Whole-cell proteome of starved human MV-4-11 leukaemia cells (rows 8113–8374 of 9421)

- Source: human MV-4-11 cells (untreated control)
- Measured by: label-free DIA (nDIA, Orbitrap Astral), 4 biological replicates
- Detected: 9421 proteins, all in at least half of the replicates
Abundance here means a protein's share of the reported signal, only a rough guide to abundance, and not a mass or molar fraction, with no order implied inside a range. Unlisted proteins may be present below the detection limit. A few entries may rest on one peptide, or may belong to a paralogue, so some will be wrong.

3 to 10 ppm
- AASDH, Beta-alanine-activating enzyme [Q4L235]
- ABHD18, Protein ABHD18 [Q0P651]
- ACCS, 1-aminocyclopropane-1-carboxylate synthase-like protein 1 [Q96QU6]
- ADGRL3, Adhesion G protein-coupled receptor L3 [Q9HAR2]
- ALOX5, Polyunsaturated fatty acid 5-lipoxygenase [P09917]
- AMIGO3, Amphoterin-induced protein 3 [Q86WK7]
- ANKRD40, Ankyrin repeat domain-containing protein 40 [Q6AI12]
- AP1AR, AP-1 complex-associated regulatory protein [Q63HQ0]
- ARMC7, Armadillo repeat-containing protein 7 [Q9H6L4]
- ARSI, Arylsulfatase I [Q5FYB1]
- B3GALNT2, UDP-GalNAc:beta-1,3-N-acetylgalactosaminyltransferase 2 [Q8NCR0]
- B3GNT8, UDP-GlcNAc:betaGal beta-1,3-N-acetylglucosaminyltransferase 8 [Q7Z7M8]
- B3GNTL1, Queuosine-tRNA galactosyltransferase [Q67FW5]
- BBS2, BBSome complex member BBS2 [Q9BXC9]
- BCL2L2, Bcl-2-like protein 2 [Q92843]
- BTBD10, BTB/POZ domain-containing protein 10 [Q9BSF8]
- C15orf61, Uncharacterized protein C15orf61 [A6NNL5]
- CDC6, Cell division control protein 6 homolog [Q99741]
- CDCA7, Cell division cycle-associated protein 7 [Q9BWT1]
- CDK11A, Cyclin-dependent kinase 11A [Q9UQ88]
- CERK, Ceramide kinase [Q8TCT0]
- CFP, Properdin [P27918]
- CLCN4, H(+)/Cl(-) exchange transporter 4 [P51793]
- CLEC4M/CD209, C-type lectin domain family 4 member M [Q9H2X3]
- CNTROB, Centrobin [Q8N137]
- COQ2, 4-hydroxybenzoate polyprenyltransferase, mitochondrial [Q96H96]
- CSPP1, Centrosome and spindle pole-associated protein 1 [Q1MSJ5]
- DBP, D site-binding protein [Q10586]
- DCAF12, DDB1- and CUL4-associated factor 12 [Q5T6F0]
- DEAF1, Deformed epidermal autoregulatory factor 1 homolog [O75398]
- DGCR6, Protein DGCR6 [Q14129]
- DISP2, Protein dispatched homolog 2 [A7MBM2]
- DNAJB2, DnaJ homolog subfamily B member 2 [P25686]
- DUSP7, Dual specificity protein phosphatase 7 [Q16829]
- EMC9, ER membrane protein complex subunit 9 [Q9Y3B6]
- ERO1B, ERO1-like protein beta [Q86YB8]
- FADS3, Fatty acid desaturase 3 [Q9Y5Q0]
- FAM161A, Protein FAM161A [Q3B820]
- FAM185A, Protein FAM185A [Q8N0U4]
- FAM53B, Protein FAM53B [Q14153]
- FKBPL, FK506-binding protein-like [Q9UIM3]
- FLVCR1, Choline/ethanolamine transporter FLVCR1 [Q9Y5Y0]
- FLVCR2, Choline/ethanolamine transporter FLVCR2 [Q9UPI3]
- FOXJ2, Forkhead box protein J2 [Q9P0K8]
- FOXO3, Forkhead box protein O3 [O43524]
- FZD2, Frizzled-2 [Q14332]
- GORAB, RAB6-interacting golgin [Q5T7V8]
- GRAMD1B, Protein Aster-B [Q3KR37]
- GUCD1, Protein GUCD1 [Q96NT3]
- HAL, Histidine ammonia-lyase [P42357]
- HTRA3, Serine protease HTRA3 [P83110]
- IMMP2L, Mitochondrial inner membrane protease subunit 2 [Q96T52]
- IP6K2, Inositol hexakisphosphate kinase 2 [Q9UHH9]
- KIAA0232, Uncharacterized protein KIAA0232 [Q92628]
- KICS2, KICSTOR subunit 2 [Q96MD2]
- KIF21B, Kinesin-like protein KIF21B [O75037]
- LILRA2, Leukocyte immunoglobulin-like receptor subfamily A member 2 [Q8N149]
- LRP8, Low-density lipoprotein receptor-related protein 8 [Q14114]
- LRRC45, Leucine-rich repeat-containing protein 45 [Q96CN5]
- LYSMD3, LysM and putative peptidoglycan-binding domain-containing protein 3 [Q7Z3D4]
- MBLAC1, Metallo-beta-lactamase domain-containing protein 1 [A4D2B0]
- MCM8, DNA helicase MCM8 [Q9UJA3]
- METTL25, Probable methyltransferase-like protein 25 [Q8N6Q8]
- MILR1, Allergin-1 [Q7Z6M3]
- MKNK2, MAP kinase-interacting serine/threonine-protein kinase 2 [Q9HBH9]
- MPV17L, Mpv17-like protein [Q2QL34]
- MR1, Major histocompatibility complex class I-related protein 1 [Q95460]
- MTRF1L, Peptide chain release factor 1-like, mitochondrial [Q9UGC7]
- MXI1, Max-interacting protein 1 [P50539]
- NATD1, Protein NATD1 [Q8N6N6]
- NEU3, Sialidase-3 [Q9UQ49]
- NLRC3, NLR family CARD domain-containing protein 3 [Q7RTR2]
- NPL, N-acetylneuraminate lyase [Q9BXD5]
- NRP1, Neuropilin-1 [O14786]
- NTAQ1, Protein N-terminal glutamine amidohydrolase [Q96HA8]
- PCBP3, Poly(rC)-binding protein 3 [P57721]
- PHF1, PHD finger protein 1 [O43189]
- PIGA, Phosphatidylinositol N-acetylglucosaminyltransferase subunit A [P37287]
- PLXNB1, Plexin-B1 [O43157]
- POLR3GL, DNA-directed RNA polymerase III subunit RPC7-like [Q9BT43]
- PPP1R16A, Protein phosphatase 1 regulatory subunit 16A [Q96I34]
- PROSER3, Proline and serine-rich protein 3 [Q2NL68]
- PTP4A1, Protein tyrosine phosphatase type IVA 1 [Q93096]
- RAB40B, Ras-related protein Rab-40B [Q12829]
- REPS2, RalBP1-associated Eps domain-containing protein 2 [Q8NFH8]
- RNF13, E3 ubiquitin-protein ligase RNF13 [O43567]
- RNF146, E3 ubiquitin-protein ligase RNF146 [Q9NTX7]
- RPL39L, Ribosomal protein eL39-like 2 [Q96EH5]
- RPS6KC1, Ribosomal protein S6 kinase delta-1 [Q96S38]
- RTP4, Receptor-transporting protein 4 [Q96DX8]
- RWDD3, RWD domain-containing protein 3 [Q9Y3V2]
- SAP30L, Histone deacetylase complex subunit SAP30L [Q9HAJ7]
- SAV1, Protein salvador homolog 1 [Q9H4B6]
- SCIMP, SLP adapter and CSK-interacting membrane protein [Q6UWF3]
- SCNM1, Sodium channel modifier 1 [Q9BWG6]
- SECISBP2, Selenocysteine insertion sequence-binding protein 2 [Q96T21]
- SEMA4B, Semaphorin-4B [Q9NPR2]
- SENP2, Sentrin-specific protease 2 [Q9HC62]
- SERINC3, Serine incorporator 3 [Q13530]
- SETDB2, Histone-lysine N-methyltransferase SETDB2 [Q96T68]
- SH2B2, SH2B adapter protein 2 [O14492]
- SLC16A13, Monocarboxylate transporter 13 [Q7RTY0]
- SLC22A15, Solute carrier family 22 member 15 [Q8IZD6]
- SLC25A28, Mitoferrin-2 [Q96A46]
- SLC2A4RG, SLC2A4 regulator [Q9NR83]
- SLC35A5, UDP-sugar transporter protein SLC35A5 [Q9BS91]
- SLC41A3, Solute carrier family 41 member 3 [Q96GZ6]
- SLC50A1, Sugar transporter SWEET1 [Q9BRV3]
- SLX4IP, Protein SLX4IP [Q5VYV7]
- SNN, Stannin [O75324]
- SPIDR, DNA repair-scaffolding protein [Q14159]
- SPIN2B, Spindlin-2B [Q9BPZ2]
- STIM2, Stromal interaction molecule 2 [Q9P246]
- STK16, Serine/threonine-protein kinase 16 [O75716]
- SVIP, Small VCP/p97-interacting protein [Q8NHG7]
- TAFAZZIN, Tafazzin [Q16635]
- TENT4A, Terminal nucleotidyltransferase 4A [Q5XG87]
- TM2D3, TM2 domain-containing protein 3 [Q9BRN9]
- TMBIM4, Protein lifeguard 4 [Q9HC24]
- TMEM183A, Transmembrane protein 183A [Q8IXX5]
- TMEM237, Transmembrane protein 237 [Q96Q45]
- TMEM9, Proton-transporting V-type ATPase complex assembly regulator TMEM9 [Q9P0T7]
- TMEM94, Transmembrane protein 94 [Q12767]
- TRAF1, TNF receptor-associated factor 1 [Q13077]
- TRIM6, Tripartite motif-containing protein 6 [Q9C030]
- TTLL5, Tubulin polyglutamylase TTLL5 [Q6EMB2]
- TTYH2, Protein tweety homolog 2 [Q9BSA4]
- TXNDC16, Thioredoxin domain-containing protein 16 [Q9P2K2]
- UBALD2, UBA-like domain-containing protein 2 [Q8IYN6]
- UBE3D, E3 ubiquitin-protein ligase E3D [Q7Z6J8]
- UBOX5, RING finger protein 37 [O94941]
- UBTD1, Ubiquitin domain-containing protein 1 [Q9HAC8]
- UBTD2, Ubiquitin domain-containing protein 2 [Q8WUN7]
- UNC50, Protein unc-50 homolog [Q53HI1]
- VANGL1, Vang-like protein 1 [Q8TAA9]
- VEZT, Vezatin [Q9HBM0]
- WDR25, WD repeat-containing protein 25 [Q64LD2]
- WWC1, Protein KIBRA [Q8IX03]
- YJU2B, Probable splicing factor YJU2B [P13994]
- ZBTB43, Zinc finger and BTB domain-containing protein 43 [O43298]
- ZBTB48, Zinc finger and BTB domain-containing protein 48 [P10074]
- ZC3H10, Zinc finger CCCH domain-containing protein 10 [Q96K80]
- ZC3H12A, Endoribonuclease ZC3H12A [Q5D1E8]
- ZHX1-C8orf76, Zinc fingers and homeoboxes protein 1, isoform 2 [Q96EF9]
- ZKSCAN4, Zinc finger protein with KRAB and SCAN domains 4 [Q969J2]
- ZNF124, Zinc finger protein 124 [Q15973]
- ZNF273, Zinc finger protein 273 [Q14593]
- ZNF3, Zinc finger protein 3 [P17036]
- ZNF689, Zinc finger protein 689 [Q96CS4]
- ZNF692, Zinc finger protein 692 [Q9BU19]
- ZNF710, Zinc finger protein 710 [Q8N1W2]
- ZNF766, Zinc finger protein 766 [Q5HY98]
- ZRSR2, U2 small nuclear ribonucleoprotein auxiliary factor 35 kDa subunit-related protein 2 [Q15696]

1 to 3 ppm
- ABCC5, ATP-binding cassette sub-family C member 5 [O15440]
- ABCD4, Lysosomal cobalamin transporter ABCD4 [O14678]
- ABHD3, Phospholipase ABHD3 [Q8WU67]
- AKTIP, AKT-interacting protein [Q9H8T0]
- ALPK1, Alpha-protein kinase 1 [Q96QP1]
- ANAPC13, Anaphase-promoting complex subunit 13 [Q9BS18]
- ARL16, ADP-ribosylation factor-like protein 16 [Q0P5N6]
- ATP23, Mitochondrial inner membrane protease ATP23 homolog [Q9Y6H3]
- ATXN7L2, Ataxin-7-like protein 2 [Q5T6C5]
- AZI2, 5-azacytidine-induced protein 2 [Q9H6S1]
- B4GAT1, Beta-1,4-glucuronyltransferase 1 [O43505]
- BMP1, Bone morphogenetic protein 1 [P13497]
- BRF2, Transcription factor IIIB 50 kDa subunit [Q9HAW0]
- C1orf43, Protein C1orf43 [Q9BWL3]
- C5orf63, Glutaredoxin-like protein C5orf63 [A6NC05]
- CAMSAP2, Calmodulin-regulated spectrin-associated protein 2 [Q08AD1]
- CASTOR2, Cytosolic arginine sensor for mTORC1 subunit 2 [A6NHX0]
- CCNE1, G1/S-specific cyclin-E1 [P24864]
- CDCA4, Cell division cycle-associated protein 4 [Q9BXL8]
- CDKN1A, Cyclin-dependent kinase inhibitor 1 [P38936]
- CFAP418, Cilia- and flagella-associated protein 418 [Q96NL8]
- CNIH1, Protein cornichon homolog 1 [O95406]
- CNK3/IPCEF1, CNK3/IPCEF1 fusion protein [G9CGD6]
- COL18A1, Collagen alpha-1(XVIII) chain [P39060]
- CYB561, Transmembrane ascorbate-dependent reductase CYB561 [P49447]
- DCUN1D3, DCN1-like protein 3 [Q8IWE4]
- DENND1B, DENN domain-containing protein 1B [Q6P3S1]
- DGKG, Diacylglycerol kinase gamma [P49619]
- DLX1, Homeobox protein DLX-1 [P56177]
- DNAJC12, DnaJ homolog subfamily C member 12 [Q9UKB3]
- DUSP6, Dual specificity protein phosphatase 6 [Q16828]
- DYNC2LI1, Cytoplasmic dynein 2 light intermediate chain 1 [Q8TCX1]
- EIF4EBP3, Eukaryotic translation initiation factor 4E-binding protein 3 [O60516]
- ENDOV, Endonuclease V [Q8N8Q3]
- FBXO33, F-box only protein 33 [Q7Z6M2]
- FEM1A, Protein fem-1 homolog A [Q9BSK4]
- GALNT11, Polypeptide N-acetylgalactosaminyltransferase 11 [Q8NCW6]
- GBP4, Guanylate-binding protein 4 [Q96PP9]
- GPANK1, G patch domain and ankyrin repeat-containing protein 1 [O95872]
- HACE1, E3 ubiquitin-protein ligase HACE1 [Q8IYU2]
- HASPIN, Serine/threonine-protein kinase haspin [Q8TF76]
- HECA, Headcase protein homolog [Q9UBI9]
- HEMK1, MTRF1L release factor glutamine methyltransferase [Q9Y5R4]
- HOMEZ, Homeobox and leucine zipper protein Homez [Q8IX15]
- HPS4, BLOC-3 complex member HPS4 [Q9NQG7]
- HS6ST1, Heparan-sulfate 6-O-sulfotransferase 1 [O60243]
- ICE1, Little elongation complex subunit 1 [Q9Y2F5]
- KIAA0753, Protein moonraker [Q2KHM9]
- KIR3DX1, Putative killer cell immunoglobulin-like receptor-like protein KIR3DX1 [Q9H7L2]
- KLHL18, Kelch-like protein 18 [O94889]
- KLHL2, Kelch-like protein 2 [O95198]
- LRRIQ1, Leucine-rich repeat- and IQ domain-containing protein 1 [Q96JM4]
- MARCHF7, E3 ubiquitin-protein ligase MARCHF7 [Q9H992]
- MYO7A, Unconventional myosin-VIIa [Q13402]
- NAT9, Alpha/beta-tubulin-N-acetyltransferase 9 [Q9BTE0]
- NCOA7, Nuclear receptor coactivator 7 [Q8NI08]
- NEFH, Neurofilament heavy polypeptide [P12036]
- NPHP4, Nephrocystin-4 [O75161]
- OTUD5, OTU domain-containing protein 5 [Q96G74]
- PCGF3, Polycomb group RING finger protein 3 [Q3KNV8]
- PEX12, Peroxisome assembly protein 12 [O00623]
- PGAP4, GPI-N-acetylgalactosamine transferase PGAP4 [Q9BRR3]
- PHLDA3, Pleckstrin homology-like domain family A member 3 [Q9Y5J5]
- PIM1, Serine/threonine-protein kinase pim-1 [P11309]
- PLA2G6, 85/88 kDa calcium-independent phospholipase A2 [O60733]
- PLEKHA3, Pleckstrin homology domain-containing family A member 3 [Q9HB20]
- POLM, DNA-directed DNA/RNA polymerase mu [Q9NP87]
- PRDM15, PR domain zinc finger protein 15 [P57071]
- PRR5, Proline-rich protein 5 [P85299]
- PTAFR, Platelet-activating factor receptor [P25105]
- PTK6, Protein-tyrosine kinase 6 [Q13882]
- PTPN22, Tyrosine-protein phosphatase non-receptor type 22 [Q9Y2R2]
- RAB11FIP2, Rab11 family-interacting protein 2 [Q7L804]
- RAD51D, DNA repair protein RAD51 homolog 4 [O75771]
- RBMS2, RNA-binding motif, single-stranded-interacting protein 2 [Q15434]
- RCBTB1, RCC1 and BTB domain-containing protein 1 [Q8NDN9]
- RNF216, E3 ubiquitin-protein ligase RNF216 [Q9NWF9]
- RPUSD1, RNA pseudouridylate synthase domain-containing protein 1 [Q9UJJ7]
- RUFY3, Protein RUFY3 [Q7L099]
- RUNDC1, RUN domain-containing protein 1 [Q96C34]
- RUSC1, AP-4 complex accessory subunit RUSC1 [Q9BVN2]
- SEPTIN1, Septin-1 [Q8WYJ6]
- SETD6, N-lysine methyltransferase SETD6 [Q8TBK2]
- SLC25A37, Mitoferrin-1 [Q9NYZ2]
- SLC25A42, Mitochondrial coenzyme A transporter SLC25A42 [Q86VD7]
- SNX32, Sorting nexin-32 [Q86XE0]
- SPIN4, Spindlin-4 [Q56A73]
- TAF11, Transcription initiation factor TFIID subunit 11 [Q15544]
- TCF4, Transcription factor 4 [P15884]
- TMCO6, Transmembrane and coiled-coil domain-containing protein 6 [Q96DC7]
- TMEM39A, Transmembrane protein 39A [Q9NV64]
- TMEM53, Transmembrane protein 53 [Q6P2H8]
- TOPORS, E3 ubiquitin-protein ligase Topors [Q9NS56]
- TRAF3IP2, E3 ubiquitin ligase TRAF3IP2 [O43734]
- TRDMT1, tRNA (cytosine(38)-C(5))-methyltransferase [O14717]
- TUBE1, Tubulin epsilon chain [Q9UJT0]
- TVP23C, Golgi apparatus membrane protein TVP23 homolog C [Q96ET8]
- UBE2E3, Ubiquitin-conjugating enzyme E2 E3 [Q969T4]
- UNC13B, Protein unc-13 homolog B [O14795]
- ZBTB3, Zinc finger and BTB domain-containing protein 3 [Q9H5J0]
- ZDHHC14, Palmitoyltransferase ZDHHC14 [Q8IZN3]
- ZNF17, Zinc finger protein 17 [P17021]
- ZNF436, Zinc finger protein 436 [Q9C0F3]
- ZNF562, Zinc finger protein 562 [Q6V9R5]
- ZNF564, Zinc finger protein 564 [Q8TBZ8]
- ZNF57, Zinc finger protein 57 [Q68EA5]
- ZNF91, Zinc finger protein 91 [Q05481]
- ZNRF1, E3 ubiquitin-protein ligase ZNRF1 [Q8ND25]
- ZSWIM1, Zinc finger SWIM domain-containing protein 1 [Q9BR11]